**B7H23.070, Mitochondrial outer membrane protein porin in Neurospora crassa**

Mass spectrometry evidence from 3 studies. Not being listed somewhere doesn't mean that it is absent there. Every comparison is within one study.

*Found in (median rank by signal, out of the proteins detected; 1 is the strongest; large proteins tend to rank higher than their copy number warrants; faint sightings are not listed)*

* conidia — rank 39 of 3600 (1 study)
* cultured cells — rank 74 of 3200 (2 studies, 38 to 110)
* mycelium — rank 120 of 3600 (1 study)